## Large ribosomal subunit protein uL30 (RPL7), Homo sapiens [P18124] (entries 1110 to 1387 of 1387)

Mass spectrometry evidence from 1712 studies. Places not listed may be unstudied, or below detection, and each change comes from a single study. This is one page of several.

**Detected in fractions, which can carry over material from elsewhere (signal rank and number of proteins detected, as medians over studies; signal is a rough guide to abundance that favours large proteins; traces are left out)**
A549 cells, late endosomes (Homo sapiens with Influenza A virus) — rank 480 of 7200 (1 study)
TOM-1 cells, cell surface — rank 270 of 2300 (1 study)
fibroblasts, nucleus (Homo sapiens with Murine respirovirus) — rank 470 of 6600 (1 study)
trophectoderm stem cells, cell surface — rank 180 of 1000 (1 study)
HIPEC cells, extracellular vesicles — rank 280 of 2200 (1 study)
coronary artery endothelial cells, nucleus — rank 200 of 1200 (1 study)
pancreatic cancer cells, culture medium — rank 220 of 1300 (1 study)
HCT116 cells, nucleoli — rank 180 of 970 (1 study)
HAP1 cells, nucleus — rank 300 of 2400 (1 study)
breast, extracellular matrix — rank 140 of 540 (1 study)
HPDE6-C7 cells, cell-derived extracellular matrix — rank 140 of 570 (1 study)
PC-3 cells, membranes — rank 410 of 4600 (1 study)
brain microvascular endothelial cells, extracellular vesicles (Homo sapiens with Escherichia coli) — rank 210 of 1200 (1 study)
cingulate gyrus, sarkosyl-insoluble fraction — rank 200 of 1100 (1 study)
fetal cortex cerebroids, insoluble extracellular matrix fraction — rank 310 of 2500 (1 study)
HEK293 cells, nucleoplasm — rank 380 of 3700 (2 studies, 190 to 560)
REH cells, nucleus — rank 230 of 1400 (1 study)
monocyte-derived macrophages, culture medium — rank 190 of 930 (1 study)
T24 cells, extracellular matrix — rank 190 of 880 (1 study)
fibroblasts, nucleus — rank 520 of 6600 (1 study)
OE21 cells, culture medium — rank 220 of 1200 (1 study)
MEG-01 cells, secretome — rank 310 of 2300 (1 study)
trophectoderm stem cells, extracellular vesicles — rank 310 of 2300 (1 study)
REH cells, cell surface — rank 310 of 2300 (1 study)
SUP-B15 cells, cell surface — rank 310 of 2300 (1 study)
SEM cells, cell surface — rank 320 of 2400 (1 study)
SU-DHL-5 cells, chromatin — rank 380 of 3400 (1 study)
kidney tubulointerstitium, extracellular matrix-enriched fraction — rank 260 of 1500 (1 study)
SiHa cells, cytoplasm — rank 310 of 2200 (1 study)
Capan-2 cells, culture medium — rank 160 of 560 (1 study)
Jurkat cells, nucleus — rank 300 of 1900 (1 study)
neuroblastoma xenograft, plasma membrane — rank 450 of 4300 (1 study)
gastric mucus, mucus — rank 220 of 970 (1 study)
fibroblasts, culture medium — rank 290 of 1700 (1 study)
fetal cortex cerebroids, cellular CHAPS-soluble fraction — rank 360 of 2700 (1 study)
brain microvessels, microvessels — rank 280 of 1600 (1 study)
stomach, ultrafiltrate below 10 kDa — rank 290 of 1700 (1 study)
angular gyrus, Sarkosyl-soluble fraction — rank 440 of 4000 (1 study)
LNCaP cells, extracellular vesicles — rank 440 of 3800 (1 study)
substantia nigra pars compacta, neuromelanin granules — rank 240 of 1200 (1 study)
primary NK cells, extracellular vesicles — rank 300 of 1700 (1 study)
Ewing sarcoma xenograft tumors, plasma membrane (Homo sapiens with Mus musculus) — rank 310 of 1800 (1 study)
umbilical vein endothelial cells, mitochondria (Homo sapiens with Acinetobacter baumannii) — rank 360 of 2600 (1 study)
iPSC-derived astrocytes, extracellular vesicles — rank 440 of 3600 (1 study)
HBEC34-KT cells, culture medium — rank 520 of 5000 (1 study)
KM12L4a cells, culture medium — rank 380 of 2700 (1 study)
U2OS cells, SDS-insoluble fraction — rank 230 of 1000 (1 study)
regulatory T cells, extracellular vesicles — rank 220 of 840 (1 study)
HL-60 cells, SMA-resistant membranes — rank 280 of 1400 (1 study)
BJ fibroblasts, protein aggregates — rank 300 of 1500 (1 study)
H69AR cells, membranes — rank 220 of 830 (1 study)
bronchial epithelial cells, mucus — rank 480 of 4000 (1 study)
MRC-5 cells, extracellular vesicles — rank 230 of 830 (1 study)
HEK293T cells, mitochondria — rank 420 of 2800 (3 studies, 390 to 600)
PANC-1 cells, extracellular vesicles — rank 400 of 2500 (1 study)
fibroblasts, mitochondria — rank 390 of 2300 (1 study)
HEK293 cells, culture medium — rank 410 of 2500 (1 study)
HL-60 cells, nucleus — rank 340 of 1600 (2 studies, 160 to 510)
U2OS cells, mitochondria — rank 390 of 2100 (1 study)
retinal pigment epithelium, mitochondria-enriched fraction — rank 560 of 4100 (1 study)
nasal epithelial cells, mucus — rank 560 of 4000 (1 study)
MDA-MB-231 cells, culture medium — rank 480 of 2800 (2 studies, 320 to 640)
Huh7 cells, nucleus — rank 590 of 4200 (1 study)
brain microvascular endothelial cells, extracellular vesicles — rank 430 of 2200 (2 studies, 160 to 700)
MCF7 cells, membrane and organelle fraction — rank 390 of 1800 (1 study)
cerebral cortex, sarkosyl-insoluble fraction — rank 390 of 1800 (1 study)
skin, amyloid fibril extract — rank 400 of 1900 (1 study)
CD4+ T cells, extracellular vesicles — rank 290 of 1000 (1 study)
HEK293T cells, lysosomes — rank 490 of 2700 (1 study)
MCF10A cells, extracellular vesicles — rank 310 of 1000 (3 studies, 130 to 340)
K562 cells, NP-40-soluble fraction — rank 710 of 5400 (1 study)
Caco-2 cells, culture medium — rank 430 of 2000 (1 study)
keratinocytes, integrin adhesion complexes — rank 370 of 1500 (1 study)
induced pluripotent stem cells, culture medium — rank 390 of 1600 (1 study)
K562 cells, mitochondria — rank 550 of 3100 (1 study)
SHEP21N cells, membranes — rank 560 of 3200 (1 study)
pancreatic cancer cell lines, cell surface — rank 610 of 3600 (1 study)
ascites, extracellular vesicles — rank 410 of 1600 (2 studies, 340 to 480)
SW480 cells, culture medium — rank 740 of 5100 (1 study)
pancreatic stellate cells, culture medium — rank 490 of 2100 (1 study)
HaCaT cells, culture medium — rank 390 of 1300 (1 study)
MDA-MB-231 cells, sheddome supernatant — rank 500 of 2100 (1 study)
skin, cellular extract — rank 430 of 1500 (1 study)
liver, RIPA-soluble fraction — rank 530 of 2200 (1 study)
SH-SY5Y cells, mitochondria — rank 640 of 3000 (1 study)
HD-MB03 cells, nucleus — rank 550 of 2200 (1 study)
Expi293F cells, extracellular vesicles — rank 680 of 2900 (1 study)
spinal cord, synaptoneurosomes — rank 1000 of 5500 (1 study)
ASC52telo cells, extracellular vesicles — rank 840 of 3700 (1 study)
MDA-MB-468 cells, culture medium — rank 690 of 2400 (1 study)
breast adipose tissue, extracellular vesicles — rank 660 of 2300 (1 study)
brain white matter, myelin — rank 940 of 4600 (1 study)
fibroblasts, cytosol — rank 1100 of 6100 (1 study)
P493-6 cells, membranes — rank 800 of 2700 (1 study)
fibroblasts, cytosol (Homo sapiens with Murine respirovirus) — rank 1200 of 5900 (1 study)
retina, RIPA buffer extract — rank 1100 of 4600 (1 study)
pancreatic ductal adenocarcinoma cells, secretome — rank 890 of 3100 (1 study)
cerebral cortex, synaptoneurosomes — rank 1500 of 5400 (1 study)

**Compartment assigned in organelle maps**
ribosome — Flp-In 293 cells, U2OS cells, SGBS adipocytes, THP-1 cells, iNeurons, CFBE41o- cells

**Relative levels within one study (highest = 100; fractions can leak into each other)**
thyroid cancer cells 100, upper aerodigestive tract cancer cell lines 82, biliary tract cancer cell lines 80, kidney cancer cell lines 72, down to bone cancer cell lines 37
induced pluripotent stem cells 100, neural progenitor cells 52, cortical neurons 42
BEL-1 cells cell surface 100, KOPN-8 cells cell surface 99, BV-173 cells cell surface 29, RS4;11 cells cell surface 27, down to SEM cells cell surface 14
epidermis 100, stratum corneum 65, subcutis 25, dermis 16
SD-1 cells 100, OCI-AML5 cells 78, SIG-M5 cells 74, HEL92.1.7 cells 73, down to MM1 cells 40
fractions of trophectoderm stem cells: nanovesicles 100, whole 49, extracellular vesicles 33
HPAC cells 100, AsPC-1 cells 82, PANC-1 cells 80, Panc 10.05 cells 65, down to MIA PaCa-2 cells 37
pancreatic stellate cells 100, PANC-1 and stellate cell co-culture 20, PANC-1 cells 17
pancreatic stellate cells 100, PANC-1 cells 38, PANC-1 and stellate cell co-culture 32
bone marrow reticulocytes 100, reticulocytes 14
fractions of DiFi cells: non-vesicular fraction 100, heavy extracellular vesicles 12, extracellular vesicles 2
fractions of HEK293T cells: microsomes 100, REEP5-positive ER membrane vesicles 24, whole 18
fractions of HEK293T cells: microsomes 100, SEC61b-positive ER membrane vesicles 24, whole 16
fractions of MDA-MB-231 cells: blebbisomes 100, small extracellular vesicles 72, motile vesicles 50, large extracellular vesicles 43

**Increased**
human 22Rv1 prostate cancer cells | PeS-9 (4 µM, 48 h) vs DMSO vehicle | 2.1× (n=3)
primary B cells isolated from human peripheral blood and cultured | EBV infection (2 days) vs uninfected | 1.5× (n=3)
primary B cells isolated from human peripheral blood and cultured | EBV infection (4 days) vs uninfected | 1.7× (n=3)
primary B cells isolated from human peripheral blood and cultured | EBV infection (7 days) vs uninfected | 1.7× (n=3)
primary B cells isolated from human peripheral blood and cultured | EBV infection (14 days) vs uninfected | 1.5× (n=3)
primary B cells isolated from human peripheral blood and cultured | EBV infection (28 days) vs uninfected | 1.4× (n=3)
large extracellular vesicles isolated from blood plasma of healthy adults | 7 days storage vs immediate processing, citrate tube | 11× (n=3)
human bone marrow reticulocytes vs human circulating reticulocytes isolated from peripheral blood | bone marrow (immature) reticulocytes vs circulating reticulocytes | 5.8× (n=4)
primary chronic lymphocytic leukemia B cells from peripheral blood of patients, cultured ex vivo | 96 h after BCR stimulation vs before stimulation | 11× (n=6)
human HEK293 cells | formalin fixation vs fresh-frozen, 120 min heat incubation | 1.5× (n=4)
human HEK293T cells | MG132 vs DMSO in cysteine-free medium | 1.7× (n=4)
immature hepatocytes (day 16 of differentiation) derived from human embryonic stem cells | HNF4A DNA-binding domain deletion vs wild type, at day 16 | 2× (n=4)
human HT-29 colorectal adenocarcinoma cells | 50 µM mitragynine (24 h) vs DMSO vehicle | 1.8× (n=5)
human Huh7.5 hepatoma cells transduced with lentivirus | Zika virus infection vs mock, in empty-vector control cells | 1.6× (n=4)
human induced pluripotent stem cells 201B7 vs human dermal fibroblasts HDF1388 in culture | iPSC 201B7 vs parental dermal fibroblasts | 1.7× (n=3)
small extracellular vesicles from the supernatant of human iPSC-derived astrocytes | JC polyomavirus infection (day 14) vs mock infection | 1.8× (n=4)
small extracellular vesicles from the supernatant of human iPSC-derived astrocytes | JC polyomavirus infection (day 21) vs mock infection | 2.6× (n=4)
small extracellular vesicles from the supernatant of human iPSC-derived astrocytes | JC polyomavirus infection (day 28) vs mock infection | 2.4× (n=4)
formalin-fixed paraffin-embedded kidney explant tissue from humans | diabetic kidney disease vs non-diseased kidney | 1.8× (n=5)
RIPA-insoluble protein fraction of human liver tissue | severe alcohol-related hepatitis vs healthy liver | 3.8× (n=11)
human LM3 hepatocellular carcinoma cells | MALAT1 knockdown vs negative control | 1.6× (n=3)
membrane proteins from human lung adenocarcinoma cell lines | CL1-5 cell line vs CL1-0 cell line | 1.8× (n=3)
WHO grade I meningioma tumour tissue from patients | formalin-fixed paraffin-embedded vs fresh frozen preservation | 2.1× (n=8)
conditioned medium of human pancreatic stellate cells | SHP099 vs DMSO | 1.8× (n=3)
single human PC3 prostate cancer cells | cisplatin-induced drug-resistant cells vs parental | 2.6× (n=72)
human induced pluripotent stem cell-derived retinal pigment epithelium monolayers | 48 h after enzymatic dissociation vs undissociated monolayer | 1.5× (n=3)
skin biopsies of human volunteers and psoriasis patients | psoriatic lesional skin vs healthy skin | 1.7× (n=5)
formalin-fixed paraffin-embedded testis biopsies from men with azoospermia | Sertoli cell only syndrome vs obstructive azoospermia with normal spermatogenesis | 2.6× (n=9)
human thymus tissue | type B3 thymoma vs type A thymoma | 2× (n=5)

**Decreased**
extracellular vesicles isolated from human amniotic fluid | term vs second trimester gestation | 2.4× (n=6)
primary human brain astrocytes cultured from healthy cortical tissue | HIV-1 and SARS-CoV-2 co-infection vs mock | 1.3× (n=3)
chromatin fraction of human BLaER1 cells | 24 h after induction vs uninduced, both DMSO vehicle | 1.7× (n=3)
brain organoids derived from human induced pluripotent stem cells | prototypic OROV BeAn infection vs mock | 2.7× (n=3)
brain organoids derived from human induced pluripotent stem cells | novel reassortant OROV infection vs mock | 2.2× (n=3)
chronically stimulated human primary CD8+ T cells expanded in culture | TWS119 (7 µmol/L) vs DMSO | 4.9× (n=3)
human cerebral organoids derived from stem cells | day 43 vs day 0 of differentiation | 1.6× (n=4)
human cerebral organoids derived from stem cells | day 70 vs day 0 of differentiation | 1.8× (n=4)
human cerebral organoids derived from stem cells | day 120 vs day 0 of differentiation | 1.8× (n=4)
conditioned basal media from primary human coronary artery smooth muscle cells | L37AY40A mutant anastellin (30 µM, 24 h) vs untreated | quantified only in control (n=3)
10-week cortical organoids differentiated from human induced pluripotent stem cells vs human induced pluripotent stem cells (UCLiOO017-A-1 line) | cortical organoids (IDMA medium) vs undifferentiated iPSCs | 2.3× (n=3)
10-week cortical organoids differentiated from human induced pluripotent stem cells vs human induced pluripotent stem cells (UCLiOO017-A-1 line) | cortical organoids (BrainPhys medium) vs undifferentiated iPSCs | 3.8× (n=3)
cultured human cells | FBL knockdown vs scrambled control, 96 h | 1.4× (n=3)
human neural stem cells differentiated in culture for 14 days vs human neural stem cells in culture | 14 days of differentiation (PBS) vs undifferentiated | 1.8× (n=3)
human neocortex-derived neuroepithelial stem cell cultures | 60 days of differentiation vs undifferentiated stem cells | 1.5× (n=3)
human neocortex-derived neuroepithelial stem cell cultures | 90 days of differentiation vs undifferentiated stem cells | 1.7× (n=3)
human neocortex-derived neuroepithelial stem cell cultures | 120 days of differentiation vs undifferentiated stem cells | 1.6× (n=2)
embryoid bodies differentiated from human H9 embryonic stem cells vs human H9 embryonic stem cells | embryoid body differentiation vs undifferentiated stem cells | 1.3× (n=3)
embryoid bodies differentiated from human HS980 embryonic stem cells vs human HS980 embryonic stem cells | embryoid body differentiation vs undifferentiated stem cells | 1.3× (n=3)
microdissected parenchymal regions of pancreas from pancreatic ductal adenocarcinoma patients | neoplastic parenchyma vs histologically healthy acinar parenchyma | 2.8× (n=9)
human foreskin fibroblasts (HFF) | 10 uM niclosamide vs DMSO | 2.1× (n=3, technical repeats)
human HaCaT keratinocyte cell line | UVA irradiation (24 h) vs unirradiated | 1.6× (n=5)
crude chromatin fraction of human HEK293 cells | heat shock vs control | 1.7× (n=3)
human HEK293 cells | MRPS31 knockout vs wild type | 1.6× (n=4)
human HEK293T cells | chronic heat stress 39 °C for 4 days vs 37 °C, Hsp90α knockout | 1.5× (n=3)
human induced pluripotent stem cells undergoing hepatogenic differentiation | day 12 of hepatogenic differentiation vs day 0 undifferentiated | 2.4× (n=4)
human induced pluripotent stem cells undergoing hepatogenic differentiation | day 12 of HC3X differentiation vs day 0 undifferentiated | 2.9× (n=4)
human induced pluripotent stem cells undergoing hepatogenic differentiation | day 20 of HC3X differentiation vs day 0 undifferentiated | 2.5× (n=4)
polysomes isolated from human Huh7 cells | poliovirus (3 h) vs mock | 2.2× (n=3)
polysomes isolated from human Huh7 cells | poliovirus (4 h) vs mock | 1.5× (n=3)
human imBMEP-A immortalized bone marrow erythroid progenitor cells | day 7 vs day 0 of differentiation | 2.3× (n=8)
induced hepatocytes differentiated from human iPSCs in culture vs human induced pluripotent stem cells | induced hepatocytes vs iPSCs, both control | 1.6× (n=5)
human hiPSC-derived Ngn2-induced neurons vs human hiPSCs | Ngn2-induced neurons (18 days) vs hiPSCs | 1.9× (n=2)
human iPSC-derived NGN2-induced glutamatergic neurons | differentiation time point 10 vs time point 1 | 2.3× (n=2)
H9 human embryonic stem cells differentiating into induced neurons by NGN2 induction | day 2 vs day 0 of neuronal differentiation | 1.6× (n=2)
H9 human embryonic stem cells differentiating into induced neurons by NGN2 induction | day 4 vs day 0 of neuronal differentiation | 2× (n=2)
H9 human embryonic stem cells differentiating into induced neurons by NGN2 induction | day 6 vs day 0 of neuronal differentiation | 2.3× (n=2)
H9 human embryonic stem cells differentiating into induced neurons by NGN2 induction | day 8 vs day 0 of neuronal differentiation | 1.9× (n=2); this study has 2 more such comparisons
human iPSC-derived NGN2-induced glial-free excitatory neurons (igNeurons) differentiated from iPSCs | 9 days of differentiation vs undifferentiated iPSCs | 2.8× (n=3)
human iPSC-derived NGN2-induced glial-free excitatory neurons (igNeurons) differentiated from iPSCs | day 40 neurons vs undifferentiated iPSCs | 4.2× (n=3)
human iPSC-derived cells carrying doxycycline-inducible NGN2, cultured feeder-free | day 7 of neuronal induction vs undifferentiated iPSCs | 1.7× (n=3)
human iPSC-derived cells carrying doxycycline-inducible NGN2, cultured feeder-free | day 14 of neuronal induction vs undifferentiated iPSCs | 1.7× (n=3)
human iPSC-derived cardiomyocytes | day 60 vs day 5 of maturation, wild type | 2.2× (n=3)
human induced pluripotent stem cells differentiated into keratinocytes in culture | day 17 of differentiation vs day 0 | 1.7× (n=5)
human KOLF2.1J iPSCs differentiated into neurons in culture | day 7 of neuronal differentiation vs undifferentiated iPSCs | 2× (n=5)
human KOLF2.1J iPSCs differentiated into neurons in culture | day 10 of neuronal differentiation vs undifferentiated iPSCs | 2.3× (n=5)
human KOLF2.1J iPSCs differentiated into neurons in culture | day 14 of neuronal differentiation vs undifferentiated iPSCs | 2.5× (n=5)
human KOLF2.1J iPSCs differentiated into neurons in culture | day 21 of neuronal differentiation vs undifferentiated iPSCs | 2.5× (n=5)
human KOLF2.1J iPSCs differentiated into neurons in culture | day 28 of neuronal differentiation vs undifferentiated iPSCs | 3.4× (n=5)
human Ff-I01 iPSCs differentiated into hepatocyte-like cells in 2D culture | day 7 of differentiation vs day 0 iPSCs | 2.2× (n=3)
human Ff-I01 iPSCs differentiated into hepatocyte-like cells in 2D culture | day 9 of differentiation vs day 0 iPSCs | 1.6× (n=3)
human Ff-I01 iPSCs differentiated into hepatocyte-like cells in 2D culture | day 11 of differentiation vs day 0 iPSCs | 1.5× (n=3)
human Ff-I01 iPSCs differentiated into hepatocyte-like cells in 2D culture | day 13 of differentiation vs day 0 iPSCs | 2.1× (n=3); this study has 2 more such comparisons
immortalized human KM155C25 skeletal muscle satellite cells | differentiation day 1 (24 h) vs proliferating myoblasts (day -1) | 1.3× (n=3)
immortalized human KM155C25 skeletal muscle satellite cells | differentiation day 3 (72 h) vs proliferating myoblasts (day -1) | 1.5× (n=3)
immortalized human KM155C25 skeletal muscle satellite cells | differentiation day 4 (96 h) vs proliferating myoblasts (day -1) | 1.6× (n=3)
human LUHMES cells differentiated towards neurons in culture | day 15 of differentiation vs day 0, wild type | 2.1× (n=3)
human MCF-7 breast cancer cells FACS-sorted from 3D spheroids | co-culture with neural progenitor cells vs spheroids alone | 1.5× (n=4)
human MDA-MB-231 breast cancer cells | palbociclib (7 days) vs DMSO, in serum-containing medium | 1.6× (n=2)
human MDA-MB-231 breast cancer cells | palbociclib (7 days) vs DMSO, serum-free medium for the last 24 h | 1.3× (n=3)
serum-free culture medium of human MDA-MB-231 breast cancer cells | palbociclib (7 days) vs DMSO | 1.6× (n=3)
human MDA-MB-231 breast cancer cells vs human MCF-10A breast epithelial cells | MDA-MB-231 triple-negative breast cancer cells vs non-tumorigenic MCF-10A cells | 1.6× (n=9)
albumin-depleted conditioned medium from human MHCC97L hepatocellular carcinoma cells | SORT1 overexpression vs empty vector | 4.4× (n=3)
extracellular vesicles secreted by human MOLM-14 acute myeloid leukemia cells | 100 nM crenolanib vs DMSO control | 3× (n=3)
extracellular vesicles secreted by human MOLM-14 acute myeloid leukemia cells | 10 nM crenolanib plus 50 nM HPI-1 vs DMSO control | 2.6× (n=3)
human iPSC-derived patterned motor neurons | differentiation time point 10 vs time point 1 | 3.1× (n=2)
conditioned medium of immortalized Duchenne muscular dystrophy human myotubes | TGFb1 (20 ng/ml, 5 h) vs untreated, both with control siRNA | 3.1× (n=3)
neural progenitor cells differentiated from human induced pluripotent stem cells vs human induced pluripotent stem cells | neural progenitor cells vs pluripotent stem cells | 1.9× (n=6)
3D neural stem cell spheroids derived from human SBAD2 iPSCs by neural induction vs human SBAD2 induced pluripotent stem cells | day 21 neural stem cells vs day 0 iPSCs | 4.6× (n=5)
human neuroblastoma cells | CREB knockdown vs control | 3× (n=3)
formalin-fixed paraffin-embedded pancreas tissue from people | acinar cell carcinoma vs normal | 1.9× (n=9)
formalin-fixed paraffin-embedded pancreas tissue from people | pancreatoblastoma vs normal | 1.7× (n=9)
formalin-fixed paraffin-embedded pancreas tissue from people | pancreatic ductal adenocarcinoma vs normal | 3.3× (n=9)
human PaTu-8902 pancreatic cancer cells | 5 uM brequinar (24 h) vs DMSO | 1.6× (n=3)
human PaTu-8902 pancreatic cancer cells | 500 nM brequinar (7 days) vs DMSO | 1.7× (n=3)
human PaTu-8902 pancreatic cancer cells | 5 uM brequinar (7 days) vs DMSO | 2.6× (n=3)
human PaTu-8988T pancreatic cancer cells | 500 nM brequinar (24 h) vs DMSO | 1.4× (n=3)
human PaTu-8988T pancreatic cancer cells | 5 uM brequinar (24 h) vs DMSO | 1.7× (n=3)
human prostate cancer cells | PDIA1 knockdown vs scrambled control | 1.9× (n=5)
human ReNcell neural stem cells differentiated into neurons | day 8 vs day 0 of neuronal induction, 2D culture | 1.4× (n=2)
human ReNcell neural stem cells differentiated into neurons | day 18 vs day 0 of neuronal induction, 2D culture | 1.5× (n=2)
DNA-cross-linked proteins purified (PxP) from human RPE1 cells | 6 h recovery vs no recovery after 1.75 mM formaldehyde, wild type | 2.8× (n=3)
stimulated whole saliva pooled from healthy adult volunteers | 0.22 um filtration vs non-processed | quantified only in Non-processed (n=3)
human SH-SY5Y neuroblastoma cells | retinoic acid in 10% FBS for 6 days vs undifferentiated | 1.6× (n=3)
human SH-SY5Y neuroblastoma cells | retinoic acid then retinoic acid plus TPA in 10% FBS for 6 days vs undifferentiated | 1.9× (n=3)
human SH-SY5Y neuroblastoma cells | retinoic acid then retinoic acid plus TPA in 3% FBS for 6 days vs undifferentiated | 1.6× (n=3)
human SKOV3-IP1 ovarian cancer cells | 500 nM decitabine vs untreated | 2× (n=3)
sonicate fluid from arthroplasty components removed at revision surgery from people | periprosthetic joint infection vs non-infectious arthroplasty failure | 1.8× (n=24)
human SW620 colorectal cancer cells | oxaliplatin vs untreated, both with scramble siRNA | 3.7× (n=3)
human SW620 colorectal cancer cells | oxaliplatin vs untreated, both with OGT knockdown | 2.9× (n=3)
human U1 promonocytic cells latently infected with HIV-1 | DON vs untreated | 1.5× (n=3)
human U1 promonocytic cells latently infected with HIV-1 | DON plus prostratin vs untreated | 1.4× (n=3)
human U937 promonocytic cells | DON vs untreated | 1.5× (n=3)
human U937 promonocytic cells | DON plus prostratin vs untreated | 1.5× (n=3)
tissue-engineered human veins | reconditioning with whole blood vs decellularized | 1.3× (n=15)
decalcified lumbar vertebral cancellous bone from human cadavers | osteoblastic vs osteolytic prostate cancer bone metastasis | 1.8× (n=14)
human WI-38 fibroblast cells | aging vs control | 1.4×
human WPMY-1 prostate stromal cells | miR-141 overexpression vs scrambled control | 1.7× (n=3)

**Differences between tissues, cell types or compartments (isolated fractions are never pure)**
Homo sapiens A549 cells | late vs early endosomes, infected without amphotericin B | 1.6× lower (n=3)
Homo sapiens ascites | EV-rich SEC fraction vs bulk protein SEC fraction | 20× higher (n=12)
extracellular vesicles isolated by density gradient from postmortem brain tissue of individuals with Alzheimer's disease | density fraction 7 (mitochondria-enriched EVs) vs fraction 4 (endo-lysosomal-enriched EVs) | 2× higher (n=8)
extracellular vesicles isolated by density gradient from postmortem brain tissue of individuals with Alzheimer's disease | density fraction 8 vs fraction 1 | 5× higher (n=5)
Homo sapiens cardiac progenitor cells extracellular vesicles | P1 subpopulation vs unfractionated bulk sEVs | 2.8× lower (n=4)
small extracellular vesicles from human cardiac progenitor cell cultures, SEC-separated | P1 vs P2 subpopulation | 2.2× lower (n=4)
Homo sapiens CD4+ T cells | nucleus vs cytosol, resting cells | 2.3× lower (n=3)
Homo sapiens CD4+ T cells | membrane/organelle fraction vs cytosol, resting cells | 2× lower (n=3)
Homo sapiens cultured cells | nucleus vs cytoplasm in mock-infected cells | 1.9× higher (n=4)
Homo sapiens | cultured fibroblasts vs cultured keratinocytes | 1.9× lower (n=5)
conditioned medium of human DiFi colorectal cancer cells | exomeres vs extracellular vesicle pellet, 2D culture | 7.4× lower (n=3)
conditioned medium of human DiFi colorectal cancer cells | supermeres vs extracellular vesicle pellet, 2D culture | 20× lower (n=3)
conditioned medium of human DiFi colorectal cancer cells | exomeres vs extracellular vesicle pellet, 3D culture | 12× lower (n=3)
conditioned medium of human DiFi colorectal cancer cells | supermeres vs extracellular vesicle pellet, 3D culture | quantified only in EV pellet 3D (n=3)
conditioned medium of human DiFi colorectal cancer cells grown in a 3D hollow-fiber bioreactor | non-vesicular fraction vs small EVs | 27× higher (n=4)
Homo sapiens hCMEC/D3 cells | plasma membrane vs crude membrane in hCMEC/D3 cells | 1.6× lower (n=3)
Homo sapiens HEK293F cells | nuclear fraction vs cytoplasmic fraction | 1.7× lower (n=4)
human HEK293T cells expressing cleavable epitope-tagged REEP5 | microsomes vs cell lysate | 4.7× higher (n=3)
human HEK293T cells expressing cleavable epitope-tagged SEC61b | microsomes vs cell lysate | 6.1× higher (n=3)
Homo sapiens | low-density vs normal-density neutrophils, both from G-CSF-treated donors | 2.5× higher (n=6)
Homo sapiens | low-density vs normal-density neutrophils, both after surgery | 2.8× higher (n=4)
Homo sapiens | islets vs exocrine tissue, non-pregnant | 2.2× lower (n=6)
Homo sapiens | stroma vs tumor epithelium | 1.6× lower (n=15)
Homo sapiens | PC3 vs 22RV1 cells, both vehicle controls in full medium | 2.1× higher (n=2)
Homo sapiens prefrontal cortex | large EVs vs small EVs, both from non-demented controls | 24× lower (n=3, technical repeats)
Homo sapiens | skull vs pelvis | 1.6× lower (n=15)
human SW480 colorectal cancer cells | small extracellular vesicles vs cell lysate | 3.2× lower (n=3)
human SW480 colorectal cancer cells | large extracellular vesicles vs cell lysate | 3.1× lower (n=3)
human SW620 colorectal cancer cells | small extracellular vesicles vs cell lysate | 26× lower (n=3)
human SW620 colorectal cancer cells | large extracellular vesicles vs cell lysate | 6.4× lower (n=3)
Homo sapiens | fibroblast-like synoviocytes vs mesenchymal stromal cells | 1.7× lower (n=5)
Homo sapiens trophectoderm stem cells | extruded nanovesicles vs whole cell lysate | 1.7× higher (n=5)

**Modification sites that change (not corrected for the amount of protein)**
S129 phosphorylation (P18124): human SW837 colorectal cancer cells | MRTX1257 (24 h) vs DMSO | 1.9× higher (n=4)
T17 phosphorylation (P18124): human PANC-1 pancreatic carcinoma cells | vvDD-IL2 vaccinia virus infection vs mock | 1.5× higher (n=4)
T17 phosphorylation (P18124): human pluripotent stem cells differentiating into cerebral organoids | 4 days vs 0 min of differentiation | 1.5× lower (n=4)
T17 phosphorylation (P18124): human pluripotent stem cells differentiating into cerebral organoids | 8 days vs 0 min of differentiation | 1.5× lower (n=4)
Y155 tyrosine phosphorylation (P18124): human HBL1 B-cell lymphoma cells | CSK inhibitor (15 min) vs DMSO | 2.2× higher (n=3)
Y155 tyrosine phosphorylation (P18124): human HBL1 B-cell lymphoma cells | CSK inhibitor (120 min) vs DMSO | 4.4× higher (n=3)